Title: FCHO1, F-BAR domain only protein 1, Homo sapiens

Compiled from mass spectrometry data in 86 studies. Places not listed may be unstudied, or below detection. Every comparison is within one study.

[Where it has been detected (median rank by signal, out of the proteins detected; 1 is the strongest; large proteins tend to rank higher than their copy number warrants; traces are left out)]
* U937 cells  #2200 of 6800 (2 studies, 1900 to 2400)
* hTERT RPE-1 cells  #1700 of 3800 (1 study)
* Burkitt lymphoma tumor  #2400 of 4900 (1 study)
* hippocampus  #2500 of 5300 (1 study)
* RC-K8 cells  #3100 of 7800 (1 study)
* EOL-1 cells  #2700 of 5900 (1 study)
* U1 cells (Homo sapiens with Human immunodeficiency virus 1)  #3000 of 6400 (1 study)
* CD4+ T cells  #3500 of 7700 (2 studies, 2300 to 4700)
* T2 cells  #2800 of 4700 (1 study)
* NALM-6 cells  #3700 of 8100 (1 study)
* TEX cells  #3400 of 6800 (1 study)
* JJN-3 cells  #3900 of 8400 (1 study)
* CA1 region of hippocampus  #3100 of 5300 (1 study)
* MV4-11 cells  #3500 of 6700 (3 studies, 2700 to 3800)
* KMS-34 cells  #2900 of 4700 (1 study)
* peripheral blood mononuclear cells  #3300 of 5900 (3 studies, 2200 to 3500)
* blood neutrophils  #2900 of 4700 (2 studies, 2800 to 3100)
* NCI-H929 cells  #4000 of 8500 (1 study)
* MOLM-13 cells  #3300 of 5800 (1 study)
* Ramos cells  #3600 of 6700 (2 studies, 3400 to 3700)
* CD34+ hematopoietic stem/progenitor cells  #3700 of 7000 (1 study)
* naive T cells  #3200 of 5400 (1 study)
* MM.1S cells  #3900 of 7600 (2 studies, 3000 to 4700)
* lymphoma cell lines  #4200 of 9100 (1 study)
* MOLT-4 cells  #3300 of 5600 (2 studies, 3100 to 3600)
* OPM-2 cells  #4100 of 8100 (1 study)
* Jurkat cells  #3800 of 6800 (7 studies, 2400 to 4300)
* RS4;11 cells  #3500 of 5800 (1 study)
* SEM cells  #4200 of 8100 (1 study)
* K562 cells  #3900 of 7200 (10 studies, middle half 3200 to 4100)
* tonsil  #3300 of 5000 (1 study)
* OCI-Ly1 cells  #4200 of 7900 (1 study)
* white matter  #4000 of 6900 (1 study)
* T cells  #3600 of 5400 (1 study)
* memory T cells  #3700 of 5500 (1 study)
* A549 cells  #4200 of 7300 (2 studies, 4200 to 4300)
* T-ALL cells  #4300 of 7500 (1 study)
* SKM-1 cells  #3900 of 6000 (1 study)
* H460 cells  #4100 of 6500 (1 study)
* THP-1 cells  #4200 of 6700 (2 studies, 3900 to 4500)
* prefrontal cortex  #4700 of 8500 (1 study)
* AML cells  #3900 of 5700 (1 study)
* iPSC-derived cardiomyocytes  #4800 of 8500 (2 studies, 2400 to 7200)
* LP-1 cells  #4800 of 8100 (1 study)
* THP-1 macrophages (Homo sapiens with Vaccinia virus)  #4600 of 7200 (1 study)
* cancer cell lines  #4600 of 7300 (1 study)
* THP-1 macrophages  #4700 of 7100 (1 study)
* mobilized peripheral blood CD34+ cells  #5100 of 8300 (1 study)
* HMy2.C1R cells  #5100 of 7700 (1 study)
* GSC456 glioblastoma stem cells  #4800 of 7000 (1 study)
* cultured cancer cells  #5400 of 8300 (1 study)
* induced pluripotent stem cells  #5400 of 8000 (1 study)
* leukemic stem/progenitor cells  #5400 of 7800 (1 study)
* Merkel cell carcinoma xenograft tumor (Homo sapiens with Mus musculus)  #6300 of 11000 (1 study)
* LS180 cells  #6600 of 11000 (1 study)
* HCT116 cells  #7000 of 11000 (1 study)
* 1321N1 cells  #7200 of 11000 (1 study)

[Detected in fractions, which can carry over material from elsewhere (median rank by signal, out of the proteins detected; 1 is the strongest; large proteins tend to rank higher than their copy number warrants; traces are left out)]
* T47D cells, mitochondria  #360 of 2100 (1 study)
* MDA-MB-231 cells, mitochondria  #570 of 2100 (1 study)

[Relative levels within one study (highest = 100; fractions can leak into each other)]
* haematopoietic and lymphoid cancer cell lines 100, kidney cancer cell lines 21, esophagus cancer cell lines 20, lung cancer cell lines 19, down to pleura cancer cell lines 10
* EOL-1 cells 100, MOLM-13 cells 65, MV4-11 cells 58, RS4;11 cells 56, down to NB4 cells 7
* 380 cells 100, MHH-CALL-4 cells 98, MN-60 cells 84, NALL-1 cells 83, down to 697 cells 27
* K562 cells 100, Jurkat cells 48, NCI-H2030 cells 24, SK-MEL-2 cells 22
* T47D cells mitochondria 100, MDA-MB-231 cells mitochondria 46, MCF-12F cells mitochondria 18
* NOMO-1 cells 100, K562 cells 65, MOLM-16 cells 50

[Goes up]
* human HCT116 cells with auxin-inducible degron-tagged UPF1; auxin-induced UPF1 depletion (12 h) vs DMSO: 1.7× (n=3)
* human SEM B-cell acute lymphoblastic leukemia cells carrying an auxin-inducible degron on CTCF; CTCF degradation by IAA (48 h) vs untreated: 1.5× (n=3)
* human SW620 colorectal adenocarcinoma cells vs human SW480 colorectal adenocarcinoma cells; SW620 vs SW480 cells: 1.6× (n=3)

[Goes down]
* primary B cells isolated from human peripheral blood and cultured; EBV infection (2 days) vs uninfected: 1.8× (n=3)
* primary B cells isolated from human peripheral blood and cultured; EBV infection (4 days) vs uninfected: 2.3× (n=3)
* primary B cells isolated from human peripheral blood and cultured; EBV infection (7 days) vs uninfected: 2.4× (n=3)
* primary B cells isolated from human peripheral blood and cultured; EBV infection (14 days) vs uninfected: 2.8× (n=3)
* primary B cells isolated from human peripheral blood and cultured; EBV infection (28 days) vs uninfected: 3.4× (n=3)
* human HCC827 lung adenocarcinoma cells; gefitinib-resistant HCC827/GR vs parental HCC827: quantified only in HCC827 parental (n=3)
* human JeKo-1 mantle cell lymphoma cells with CRISPR activation; CTL019 CAR-T cells (3 days) vs no CAR-T cells, non-targeting control: 2.6× (n=3)
* human K562 chronic myeloid leukemia cells and their imatinib-resistant derivative ImR; imatinib-resistant ImR vs parental K562, both drug-free: 1.3× (n=4)
* human PC3 cells; compound T (48 h) vs DMSO: 1.6× (n=3)
* human induced pluripotent stem cell-derived retinal pigment epithelium monolayers; 48 h after enzymatic dissociation vs undissociated monolayer: 1.4× (n=3)

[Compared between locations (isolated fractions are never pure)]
* Homo sapiens CD4+ T cells; nucleus vs cytosol, resting cells: 4.3× lower (n=3)
* Homo sapiens CD4+ T cells; membrane/organelle fraction vs cytosol, resting cells: 2.6× lower (n=3)
* cortical brain tissue of healthy adult humans; isolated cerebral vessels vs bulk cortical tissue: quantified only in Bulk tissue (n=4)

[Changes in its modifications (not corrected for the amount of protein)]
* S155 phosphorylation (O14526): human BL-2 Burkitt lymphoma cells; 30 min anti-IgM stimulation vs unstimulated, both with DMSO solvent: 1.5× lower (n=2)
* S196 phosphorylation (O14526): human retinal pigment epithelial cells; USP7 inhibitor (4 h) vs untreated: 1.6× lower (n=2)
* S196 phosphorylation (O14526): human retinal pigment epithelial cells; okadaic acid vs untreated: 1.8× lower (n=3)
* S372 phosphorylation (O14526): human Jurkat T cells; activation for 18 h vs unstimulated: 1.5× higher (n=3)
* S372 phosphorylation (O14526): human MM.1S multiple myeloma cells; z-VAD-FMK added to carfilzomib vs carfilzomib alone: 1.8× higher (n=3)
* S386 phosphorylation (O14526): human BL-2 Burkitt lymphoma cells; 30 min anti-IgM stimulation vs unstimulated, both with DMSO solvent: 2.1× higher (n=2)
* S402 phosphorylation (O14526): human BL-2 Burkitt lymphoma cells; 30 min anti-IgM stimulation vs unstimulated, both with DMSO solvent: 1.9× higher (n=2)
* S420 phosphorylation (O14526): human BL-2 Burkitt lymphoma cells; 30 min anti-IgM stimulation vs unstimulated, both with DMSO solvent: 1.8× higher (n=2)
* S427 phosphorylation (O14526): human BL-2 Burkitt lymphoma cells; 30 min anti-IgM stimulation vs unstimulated, both with DMSO solvent: 3.8× higher (n=2)
* S427 phosphorylation (O14526): human U937 cells (control clones); TNF (15 min) vs untreated: 3.5× higher (n=7)
* S570 phosphorylation (O14526): human BL-2 Burkitt lymphoma cells; 30 min anti-IgM stimulation vs unstimulated, both with DMSO solvent: 2.2× higher (n=2)
* S570 phosphorylation (O14526): human Jurkat T cells; activation for 15 min vs unstimulated: 3.4× higher (n=3)
* S585 phosphorylation (O14526): human skin-derived mast cells cultured from skin; SCF (8 min) vs untreated: 2.2× higher (n=3)
* S585 phosphorylation (O14526): human skin-derived mast cells cultured from skin; SCF (30 min) vs untreated: 2.2× higher (n=3)
* S585 phosphorylation (O14526): human skin-derived mast cells cultured from foreskin tissue; SCF (8 min) vs untreated: 2.2× higher (n=3)
* S585 phosphorylation (O14526): human skin-derived mast cells cultured from foreskin tissue; SCF (30 min) vs untreated: 2.2× higher (n=3)
* T396 phosphorylation (O14526): human BL-2 Burkitt lymphoma cells; 30 min anti-IgM stimulation vs unstimulated, both with DMSO solvent: 1.6× higher (n=2)
* Y358 phosphorylation (O14526): human BL-2 Burkitt lymphoma cells; 30 min anti-IgM stimulation vs unstimulated, both with DMSO solvent: 9.6× higher (n=2)
* Y358 tyrosine phosphorylation (O14526): human HBL1 B-cell lymphoma cells; CSK inhibitor (120 min) vs DMSO: 1.8× lower (n=3)